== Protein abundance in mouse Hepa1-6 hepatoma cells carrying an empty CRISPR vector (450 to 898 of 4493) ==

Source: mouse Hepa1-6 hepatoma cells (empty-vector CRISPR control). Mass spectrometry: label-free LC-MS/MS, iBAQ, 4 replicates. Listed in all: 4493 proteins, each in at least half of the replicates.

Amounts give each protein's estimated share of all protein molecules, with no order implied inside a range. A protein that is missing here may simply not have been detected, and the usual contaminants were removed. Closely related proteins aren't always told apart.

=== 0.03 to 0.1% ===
pre-mRNA branch site protein p14 (0610009D07Rik); uncharacterized protein C4orf3 homolog (1810037I17Rik); septin-2 isoform a (228480255); keratinocyte-associated transmembrane protein 2 precursor (9530068E07Rik); adenylosuccinate synthetase isozyme 2 (Adss); Aldo-keto reductase family 1 member B7 (Akr1b7); Aldo-keto reductase family 1 member C13 (Akr1c13); 1,5-anhydro-D-fructose reductase (Akr1e1).
CD166 antigen (Alcam); DNA repair nuclease/redox regulator APEX1 (Apex1); ADP-ribosylation factor 4 (Arf4); ADP-ribosylation factor 6 (Arf6); ATP synthase subunit b, mitochondrial precursor (Atp5f1); Ataxin-7-like protein 3B (Atxn7l3b); B-cell receptor-associated protein 31 (Bcap31); BolA-like protein 2 (Bola2).
BRI3-binding protein (Bri3bp); F-actin-capping protein subunit alpha-1 (Capza1); F-actin-capping protein subunit alpha-2 (Capza2); Calcium-regulated heat stable protein 1 (Carhsp1); Caspase-6 (Casp6); T-complex protein 1 subunit beta (Cct2); T-complex protein 1 subunit gamma (Cct3); T-complex protein 1 subunit eta (Cct7).
T-complex protein 1 subunit theta (Cct8); CD44 antigen (Cd44); CD82 antigen (Cd82); Hsp90 co-chaperone Cdc37 (Cdc37); Phosphatidate cytidylyltransferase 2 (Cds2); Choline/ethanolaminephosphotransferase 1 (Cept1); Anamorsin (Ciapin1); UMP-CMP kinase (Cmpk1).
Protein canopy homolog 2 (Cnpy2); Coatomer subunit zeta-1 (Copz1); cytochrome c oxidase subunit I (COX1); Dystroglycan 1 (Dag1); DAZ-associated protein 1 (Dazap1); D-dopachrome decarboxylase (Ddt); Protein DEK (Dek); Dihydrofolate reductase (Dhfr).
5-hydroxymethyl-dUMP N-hydrolase (Dnph1); Dynein light chain roadblock-type 1 (Dynlrb1); Ephrin-B1 (Efnb1); Eukaryotic translation initiation factor 1A (Eif1a); Eukaryotic translation initiation factor 3 subunit K (Eif3k); ELAV-like protein 1 (Elavl1); Fas apoptotic inhibitory molecule 1 (Faim); protein eva-1 homolog B (Fam176b).
Mitochondrial fission 1 protein (Fis1); Ras GTPase-activating protein-binding protein 1 (G3bp1); Glutamate--cysteine ligase regulatory subunit (Gclm); Rab GDP dissociation inhibitor beta (Gdi2); Lactoylglutathione lyase (Glo1); Guanine nucleotide-binding protein G(I)/G(S)/G(T) subunit beta-2 (Gnb2); Guanine nucleotide-binding protein G(I)/G(S)/G(O) subunit gamma-10 (Gng10); Aspartate aminotransferase, cytoplasmic (Got1).
glucose-6-phosphate isomerase (Gpi1); Glutathione S-transferase omega-1 (Gsto1); minor histocompatibility antigen H13 isoform 2 (H13); core histone macro-H2A.1 isoform 1 (H2afy); Hydroxyacyl-coenzyme A dehydrogenase, mitochondrial (Hadh); Adenosine 5'-monophosphoramidase HINT2 (Hint2); High mobility group protein B3 (Hmgb3); Heterogeneous nuclear ribonucleoprotein L (Hnrnpl).
Heterogeneous nuclear ribonucleoprotein M (Hnrnpm); heterogeneous nuclear ribonucleoprotein D-like (Hnrpdl); Very-long-chain 3-oxoacyl-CoA reductase (Hsd17b12); Isocitrate dehydrogenase [NAD] subunit alpha, mitochondrial (Idh3a); Integral membrane protein 2B (Itm2b); Integral membrane protein 2C (Itm2c); Ragulator complex protein LAMTOR4 (Lamtor4); Protein ERGIC-53 (Lman1).
Prelamin-A/C (Lmna); rRNA 2'-O-methyltransferase fibrillarin-like isoform 1 (LOC100044829); phosphoserine aminotransferase-like isoform 2 (LOC100047252); NADH dehydrogenase [ubiquinone] iron-sulfur protein 5-like (LOC100504968); peroxiredoxin-6-like, partial (LOC677654); Lysophospholipid acyltransferase 5 (Lpcat3); U6 snRNA-associated Sm-like protein LSm6 (Lsm6); Lymphocyte antigen 6C1 (Ly6c1).
Mesencephalic astrocyte-derived neurotrophic factor (Manf); Small ribosomal subunit protein bS21m (Mrps21); S-methyl-5'-thioadenosine phosphorylase (Mtap); c-Myc-binding protein (Mycbp); Nucleosome assembly protein 1-like 4 (Nap1l4); NADH dehydrogenase [ubiquinone] 1 alpha subcomplex subunit 2 (Ndufa2); NADH dehydrogenase [ubiquinone] flavoprotein 2, mitochondrial (Ndufv2); Non-POU domain-containing octamer-binding protein (Nono).
Nuclear receptor 2C2-associated protein (Nr2c2ap); NSFL1 cofactor p47 (Nsfl1c); Polyadenylate-binding protein 2 (Pabpn1); Poly(rC)-binding protein 2 (Pcbp2); Programmed cell death protein 5 (Pdcd5); 6-phosphogluconate dehydrogenase, decarboxylating (Pgd); Membrane-associated progesterone receptor component 1 (Pgrmc1); Peptidyl-prolyl cis-trans isomerase NIMA-interacting 4 (Pin4).
Serine/threonine-protein phosphatase 2A catalytic subunit alpha isoform (Ppp2ca); Serine/threonine-protein phosphatase 2A 65 kDa regulatory subunit A alpha isoform (Ppp2r1a); Protein arginine N-methyltransferase 1 (Prmt1); Prosaposin (Psap); Proteasome subunit alpha type-1 (Psma1); Proteasome subunit alpha type-3 (Psma3); Proteasome subunit alpha type-4 (Psma4); Proteasome subunit beta type-5 (Psmb5).
Proteasome inhibitor PI31 subunit (Psmf1); Prostaglandin reductase 1 (Ptgr1); Transcriptional activator protein Pur-alpha (Pura); Ras-related protein Rab-2A (Rab2a); UV excision repair protein RAD23 homolog B (Rad23b); RNA-binding protein 8A (Rbm8a); Ribonuclease inhibitor (Rnh1); RNA-binding protein with serine-rich domain 1 (Rnps1).
Reactive oxygen species modulator 1 (Romo1); Large ribosomal subunit protein uL18 (Rpl5); Small ribosomal subunit protein uS14 (Rps29); Ribosomal L1 domain-containing protein 1 (Rsl1d1); Reticulon-3 (Rtn3); Histone deacetylase complex subunit SAP18 (Sap18); Protein SEC13 homolog (Sec13); Splicing factor, proline- and glutamine-rich (Sfpq).
Adapter Sh3bgrl (Sh3bgrl); Serine hydroxymethyltransferase, mitochondrial (Shmt2); Superoxide dismutase [Mn], mitochondrial (Sod2); Signal peptidase complex subunit 3 (Spcs3); Lupus La protein homolog (Ssb); Stathmin (Stmn1); Small ubiquitin-related modifier 1 (Sumo1); Synaptogyrin-2 (Syngr2).
transcription elongation factor B polypeptide 2 (Tceb2); Mitochondrial import inner membrane translocase subunit Tim8 A (Timm8a1); Transmembrane protein 176B (Tmem176b); Mitochondrial import receptor subunit TOM34 (Tomm34); Mitochondrial import receptor subunit TOM40 homolog (Tomm40); Tumor protein D52 (Tpd52); Tropomyosin alpha-3 chain (Tpm3); Transcription intermediary factor 1-beta (Trim28).
Translin (Tsn); Tubulin beta-6 chain (Tubb6); Splicing factor U2AF 65 kDa subunit (U2af2); SUMO-conjugating enzyme UBC9 (Ube2i); UTP--glucose-1-phosphate uridylyltransferase (Ugp2); Cytochrome b-c1 complex subunit 9 (Uqcr10); Vesicle-associated membrane protein 8 (Vamp8); Synaptic vesicle membrane protein VAT-1 homolog (Vat1).
Y-box-binding protein 3 (Ybx3); 14-3-3 protein eta (Ywhah).

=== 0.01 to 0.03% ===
lysosomal protein NCU-G1 precursor (0610031J06Rik); UPF0587 protein C1orf123 homolog (0610037L13Rik); uncharacterized protein C19orf43 homolog (2310036O22Rik); UPF0552 protein C15orf38 homolog (2610034B18Rik); UPF0568 protein C14orf166 homolog (2700060E02Rik); Actin-binding LIM protein 3 (Ablim3); Long-chain specific acyl-CoA dehydrogenase, mitochondrial (Acadl); Alpha-centractin (Actr1a); Arf-GAP domain and FG repeat-containing protein 1 (Agfg1); Activator of 90 kDa heat shock protein ATPase homolog 1 (Ahsa1); Apoptosis-inducing factor 1, mitochondrial (Aifm1); Aminoacyl tRNA synthase complex-interacting multifunctional protein 1 (Aimp1); Aldose reductase-related protein 2 (Akr1b8); Aldehyde dehydrogenase family 3 member A2 (Aldh3a2); Fructose-bisphosphate aldolase B (Aldob); Alpha-ketoglutarate-dependent dioxygenase alkB homolog 7, mitochondrial (Alkbh7); Annexin A8 (Anxa8); Amyloid beta precursor like protein 2 (Aplp2); Rho GTPase-activating protein 1 (Arhgap1).
ADP-ribosylation factor-like protein 1 (Arl1); PRA1 family protein 3 (Arl6ip5); Actin-related protein 2/3 complex subunit 1B (Arpc1b); Actin-related protein 2/3 complex subunit 2 (Arpc2); Actin-related protein 2/3 complex subunit 5-like protein (Arpc5l); Asparagine synthetase [glutamine-hydrolyzing] (Asns); Argininosuccinate synthase (Ass1); Bifunctional purine biosynthesis protein ATIC (Atic); Sodium/potassium-transporting ATPase subunit beta-3 (Atp1b3); V-type proton ATPase subunit G 1 (Atp6v1g1); Apoptosis regulator BAX (Bax); BET1 homolog (Bet1); Protein BRICK1 (Brk1); Transcription factor BTF3 homolog 4 (Btf3l4); Cell adhesion molecule 1 (Cadm1); Calpain small subunit 1 (Capns1); F-actin-capping protein subunit beta (Capzb); Chromobox protein homolog 1 (Cbx1); Cadherin-17 (Cdh17).
Cyclin-dependent kinase 1 (Cdk1); CDKN2AIP N-terminal-like protein (Cdkn2aipnl); Craniofacial development protein 1 (Cfdp1); Putative glutathione-specific gamma-glutamylcyclotransferase 2 (Chac2); MICOS complex subunit Mic19 (Chchd3); Charged multivesicular body protein 5 (Chmp5); Chromatin accessibility complex protein 1 (Chrac1); Chromatin target of PRMT1 protein (Chtop); CDGSH iron-sulfur domain-containing protein 2 (Cisd2); ATP-dependent Clp protease proteolytic subunit, mitochondrial (Clpp); Clathrin light chain B (Cltb); Cytosolic non-specific dipeptidase (Cndp2); Coatomer subunit epsilon (Cope); COP9 signalosome complex subunit 8 (Cops8); Copine-1 (Cpne1); Cyclic AMP-responsive element-binding protein 1 (Creb1); Adapter molecule crk (Crk); Casein kinase II subunit beta (Csnk2b); Cysteine and glycine-rich protein 1 (Csrp1).
Cysteine and glycine-rich protein 2 (Csrp2); Cathepsin D (Ctsd); Pro-cathepsin H (Ctsh); Cathepsin Z (Ctsz); Protein CutA (Cuta); NADH-cytochrome b5 reductase 3 (Cyb5r3); UPF0556 protein C19orf10 homolog precursor (D17Wsu104e); Dolichyl-diphosphooligosaccharide--protein glycosyltransferase 48 kDa subunit (Ddost); Spliceosome RNA helicase Ddx39b (Ddx39b); Probable ATP-dependent RNA helicase DDX5 (Ddx5); Dihydrolipoyllysine-residue succinyltransferase component of 2-oxoglutarate dehydrogenase complex, mitochondrial (Dlst); DnaJ homolog subfamily A member 1 (Dnaja1); DnaJ homolog subfamily A member 2 (Dnaja2); Dolichol-phosphate mannosyltransferase subunit 3 (Dpm3); Protein Dr1 (Dr1); Enoyl-CoA hydratase, mitochondrial (Echs1); Enoyl-CoA delta isomerase 1, mitochondrial (Eci1); Endothelial differentiation-related factor 1 (Edf1); Eukaryotic translation initiation factor 2 subunit 1 (Eif2s1).
Eukaryotic translation initiation factor 2 subunit 3, X-linked (Eif2s3x); Eukaryotic translation initiation factor 3 subunit F (Eif3f); Eukaryotic translation initiation factor 3 subunit G (Eif3g); Eukaryotic translation initiation factor 3 subunit J-A (Eif3j1); Eukaryotic initiation factor 4A-III (Eif4a3); Eukaryotic translation initiation factor 4E (Eif4e); Eukaryotic translation initiation factor 5 (Eif5); ER membrane protein complex subunit 10 (Emc10); Transcription and mRNA export factor ENY2 (Eny2); Electron transfer flavoprotein subunit alpha, mitochondrial (Etfa); Exosome complex component CSL4 (Exosc1); Protein FAM107B (Fam107b); redox-regulatory protein FAM213A (Fam213a); Protein FAM3C (Fam3c); protein FAM49B (Fam49b); Four and a half LIM domains protein 3 (Fhl3); Peptidyl-prolyl cis-trans isomerase FKBP2 (Fkbp2); Peptidyl-prolyl cis-trans isomerase FKBP3 (Fkbp3); Peptidyl-prolyl cis-trans isomerase FKBP4 (Fkbp4).
Galactokinase (Galk1); glycine--tRNA ligase (Gars); Glyoxalase domain-containing protein 4 (Glod4); Glutamate dehydrogenase 1, mitochondrial (Glud1); NADH dehydrogenase [ubiquinone] 1 beta subcomplex subunit 4-like (Gm3873); predicted gene 6531 (Gm6531); Glia maturation factor beta (Gmfb); Guanine nucleotide-binding protein G(I)/G(S)/G(T) subunit beta-1 (Gnb1); Golgi reassembly-stacking protein 2 (Gorasp2); Glyoxylate reductase/hydroxypyruvate reductase (Grhpr); GrpE protein homolog 1, mitochondrial (Grpel1); GrpE protein homolog 2, mitochondrial (Grpel2); Glutathione reductase, mitochondrial (Gsr); UPF0468 protein C16orf80 homolog (Gtl3); prefoldin subunit 6 (H2-Ke2); hematological and neurological expressed 1-like protein (Hn1l); Heterogeneous nuclear ribonucleoproteins C1/C2 (Hnrnpc); Heterogeneous nuclear ribonucleoprotein H (Hnrnph1); hypoxanthine-guanine phosphoribosyltransferase (Hprt).
Heat shock factor-binding protein 1 (Hsbp1); 3-hydroxyacyl-CoA dehydrogenase type-2 (Hsd17b10); peptidyl-tRNA hydrolase ICT1, mitochondrial (Ict1); Isocitrate dehydrogenase [NADP] cytoplasmic (Idh1); Isocitrate dehydrogenase [NADP], mitochondrial (Idh2); Isopentenyl-diphosphate Delta-isomerase 1 (Idi1); Insulin-like growth factor-binding protein 1 (Igfbp1); Inositol monophosphatase 1 (Impa1); Iron-sulfur cluster assembly enzyme ISCU (Iscu); Inosine triphosphate pyrophosphatase (Itpa); lysine--tRNA ligase isoform 2 (Kars); KH domain-containing, RNA-binding, signal transduction-associated protein 1 (Khdrbs1); KH domain-containing, RNA-binding, signal transduction-associated protein 3 (Khdrbs3); Importin subunit beta-1 (Kpnb1); Keratin, type I cytoskeletal 18 (Krt18); Keratin, type I cytoskeletal 19 (Krt19); Keratin, type II cytoskeletal 7 (Krt7); Lysosome-associated membrane glycoprotein 1 (Lamp1); ceramide synthase 2 (Lass2).
Lamin-B1 (Lmnb1); envelope glycoprotein-like, partial (LOC101056102); DNA repair protein SWI5 homolog (LOC101056690); Protein LSM12 (Lsm12); U6 snRNA-associated Sm-like protein LSm2 (Lsm2); U6 snRNA-associated Sm-like protein LSm7 (Lsm7); Luc7-like protein 3 (Luc7l3); Cation-dependent mannose-6-phosphate receptor (M6pr); Mitotic spindle assembly checkpoint protein MAD2A (Mad2l1); Dolichyl-diphosphooligosaccharide--protein glycosyltransferase subunit MAGT1 (Magt1); Microtubule-associated protein 1 light chain 3 beta (Map1lc3b); Microtubule-associated protein RP/EB family member 1 (Mapre1); S-adenosylmethionine synthase isoform type-2 (Mat2a); NADP-dependent malic enzyme (Me1); feline leukemia virus subgroup C receptor-related protein 2 (Mfsd7c); Calcium uptake protein 2, mitochondrial (Micu2); Malectin (Mlec); MOSC domain-containing protein 2, mitochondrial precursor (Mosc2); Large ribosomal subunit protein bL19m (Mrpl19).
Small ribosomal subunit protein bS16m (Mrps16); Multivesicular body subunit 12A (Mvb12a); myosin light chain, regulatory B-like (Myl12a); N-alpha-acetyltransferase 38, NatC auxiliary subunit (Naa38); N-acylneuraminate-9-phosphatase (Nanp); asparagine--tRNA ligase, cytoplasmic isoform 1 (Nars); NADH dehydrogenase [ubiquinone] 1 subunit C2 (Ndufc2); NADH dehydrogenase [ubiquinone] iron-sulfur protein 4, mitochondrial (Ndufs4); NADH dehydrogenase [ubiquinone] iron-sulfur protein 8, mitochondrial (Ndufs8); NFU1 iron-sulfur cluster scaffold homolog, mitochondrial (Nfu1); Death domain-containing membrane protein NRADD (Nradd); 5'(3')-deoxyribonucleotidase, cytosolic type (Nt5c); Nuclear ubiquitous casein and cyclin-dependent kinase substrate 1 (Nucks1); Nuclear migration protein nudC (Nudc); NudC domain-containing protein 2 (Nudcd2); Bis(5'-nucleosyl)-tetraphosphatase [asymmetrical] (Nudt2); Cleavage and polyadenylation specificity factor subunit 5 (Nudt21); NTF2-related export protein 1 (Nxt1); Ubiquitin thioesterase OTUB1 (Otub1).
Succinyl-CoA:3-ketoacid coenzyme A transferase 1, mitochondrial (Oxct1); Polyadenylate-binding protein 1 (Pabpc1); Bifunctional phosphoribosylaminoimidazole carboxylase/phosphoribosylaminoimidazole succinocarboxamide synthetase (Paics); Mitochondrial import inner membrane translocase subunit TIM16 (Pam16); Presenilin-associated rhomboid-like protein, mitochondrial (Parl); Protein-L-isoaspartate(D-aspartate) O-methyltransferase (Pcmt1); Programmed cell death protein 6 (Pdcd6); astrocytic phosphoprotein PEA-15 isoform 2 (Pea15a); Prefoldin subunit 1 (Pfdn1); prefoldin 4 isoform 1 (Pfdn4); Prefoldin subunit 5 (Pfdn5); 6-phosphogluconolactonase (Pgls); Glycerol-3-phosphate phosphatase (Pgp); Pyroglutamyl-peptidase 1 (Pgpep1); PHD finger-like domain-containing protein 5A (Phf5a); Peptidyl-prolyl cis-trans isomerase NIMA-interacting 1 (Pin1); Phosphatidylinositol transfer protein alpha isoform (Pitpna); 1-phosphatidylinositol 4,5-bisphosphate phosphodiesterase eta-1 (Plch1); Proteolipid protein 2 (Plp2).
Plastin-3 (Pls3); Phospholipid scramblase 1 (Plscr1); DNA polymerase epsilon subunit 3 (Pole3); liprin-alpha-1 isoform A (Ppfia1); Peptidyl-prolyl cis-trans isomerase D (Ppid); Peptidyl-prolyl cis-trans isomerase-like 1 (Ppil1); Protein phosphatase 1 regulatory subunit 14B (Ppp1r14b); serine/threonine-protein phosphatase 2A activator (Ppp2r4); Calcineurin subunit B type 1 (Ppp3r1); desumoylating isopeptidase 1 (Pppde2); Peroxiredoxin-5, mitochondrial (Prdx5); Glucosidase 2 subunit beta (Prkcsh); Pre-mRNA-processing factor 19 (Prpf19); Protein PRRC1 (Prrc1); 26S proteasome regulatory subunit 4 (Psmc1); 26S proteasome regulatory subunit 6B (Psmc4); 26S proteasome regulatory subunit 10B (Psmc6); 26S proteasome non-ATPase regulatory subunit 13 (Psmd13); 26S proteasome non-ATPase regulatory subunit 14 (Psmd14).
26S proteasome non-ATPase regulatory subunit 4 (Psmd4); 26S proteasome non-ATPase regulatory subunit 7 (Psmd7); 26S proteasome non-ATPase regulatory subunit 8 (Psmd8); Proteasome activator complex subunit 2 (Psme2); very-long-chain (3R)-3-hydroxyacyl-[acyl-carrier protein] dehydratase 3 (Ptplad1); very-long-chain (3R)-3-hydroxyacyl-[acyl-carrier protein] dehydratase 2 (Ptplb); Peptidyl-tRNA hydrolase 2, mitochondrial (Ptrh2); pyrroline-5-carboxylate reductase 3 (Pycrl); Ras-related protein Rab-14 (Rab14); Ras-related protein Rab-1B (Rab1b); Prenylated Rab acceptor protein 1 (Rabac1); Ras-related protein Ral-A (Rala); RNA-binding protein Raly (Raly); RNA binding motif protein, X-linked-like-1 (Rbmxl1); RNA-binding protein with multiple splicing (Rbpms); Receptor expression-enhancing protein 5 (Reep5); Ribulose-phosphate 3-epimerase (Rpe); Dolichyl-diphosphooligosaccharide--protein glycosyltransferase subunit 1 (Rpn1); Dolichyl-diphosphooligosaccharide--protein glycosyltransferase subunit 2 (Rpn2).
RuvB-like 1 (Ruvbl1); RWD domain-containing protein 1 (Rwdd1); Small COPII coat GTPase SAR1A (Sar1a); methylsterol monooxygenase 1 (Sc4mol); Secretory carrier-associated membrane protein 3 (Scamp3); Syntenin-1 (Sdcbp); Succinate dehydrogenase [ubiquinone] iron-sulfur subunit, mitochondrial (Sdhb); Signal peptidase complex catalytic subunit SEC11A (Sec11a); Signal peptidase complex catalytic subunit SEC11C (Sec11c); Vesicle-trafficking protein SEC22b (Sec22b); Serine incorporator 1 (Serinc1); Splicing factor 3B subunit 4 (Sf3b4); Splicing factor 3B subunit 5 (Sf3b5); Phosphatidylcholine:ceramide cholinephosphotransferase 1 (Sgms1); Small glutamine-rich tetratricopeptide repeat-containing protein alpha (Sgta); SH3 domain-binding glutamic acid-rich-like protein 3 (Sh3bgrl3); Monocarboxylate transporter 1 (Slc16a1); Neutral amino acid transporter B(0) (Slc1a5); Solute carrier family 2, facilitated glucose transporter member 1 (Slc2a1).
Amino acid transporter heavy chain SLC3A2 (Slc3a2); Cystine/glutamate transporter (Slc7a11); U1 small nuclear ribonucleoprotein 70 kDa (Snrnp70); U1 small nuclear ribonucleoprotein A (Snrpa); U2 small nuclear ribonucleoprotein A' (Snrpa1); Sorbitol dehydrogenase (Sord); Signal peptidase complex subunit 2 (Spcs2); Sepiapterin reductase (Spr); Serine/arginine-rich splicing factor 10 (Srsf10); splicing factor, arginine/serine-rich 11 isoform 2 (Srsf11); Single-stranded DNA-binding protein, mitochondrial (Ssbp1); Sjoegren syndrome/scleroderma autoantigen 1 homolog (Sssca1); Serine-threonine kinase receptor-associated protein (Strap); Syntaxin-7 (Stx7); Surfeit locus protein 4 (Surf4); Transcription elongation factor A protein-like 5 (Tceal5); T-complex protein 1 subunit alpha (Tcp1); Trefoil factor 2 (Tff2); THUMP domain-containing protein 1 (Thumpd1).
Mitochondrial import inner membrane translocase subunit TIM50 (Timm50); Mitochondrial import inner membrane translocase subunit Tim8 B (Timm8b); transmembrane emp24 protein transport domain containing 7 precursor (Tmed7); Transmembrane protein 14C (Tmem14c); protein kish-A precursor (Tmem167); Transmembrane protein 43 (Tmem43); Tropomodulin-3 (Tmod3); Tumor necrosis factor receptor superfamily member 10B (Tnfrsf10b); Tumor protein D54 (Tpd52l2); Multifunctional methyltransferase subunit TRM112-like protein (Trmt112); Elongation factor Ts, mitochondrial (Tsfm); Tetraspanin-4 (Tspan4); Tetraspanin-9 (Tspan9); Tubulin alpha-1A chain (Tuba1a); Tubulin beta-2A chain (Tubb2a); Elongation factor Tu, mitochondrial (Tufm); Dolichyl-diphosphooligosaccharide--protein glycosyltransferase subunit TUSC3 (Tusc3); Twinfilin-1 (Twf1); Thioredoxin, mitochondrial (Txn2).
Ubiquitin-conjugating enzyme E2 A (Ube2a); Ubiquitin-conjugating enzyme E2 C (Ube2c); Ubiquitin-conjugating enzyme E2 E1 (Ube2e1); Ubiquitin-conjugating enzyme E2 H (Ube2h); Ubiquitin-conjugating enzyme E2 K (Ube2k); Ubiquitin-conjugating enzyme E2 variant 1 (Ube2v1); UBX domain-containing protein 1 (Ubxn1); Ubiquitin carboxyl-terminal hydrolase isozyme L3 (Uchl3); Cytochrome b-c1 complex subunit 2, mitochondrial (Uqcrc2); Cytochrome b-c1 complex subunit Rieske, mitochondrial (Uqcrfs1); Vesicle-associated membrane protein 3 (Vamp3); Vesicle-associated membrane protein-associated protein A (Vapa); Vesicle-associated membrane protein-associated protein B (Vapb); Prefoldin subunit 3 (Vbp1); V-set and immunoglobulin domain-containing protein 1 (Vsig1); Vacuolar protein sorting-associated protein VTA1 homolog (Vta1); partner of Y14 and mago isoform 1 (Wibg); zinc finger protein 207 isoform 1 (Zfp207).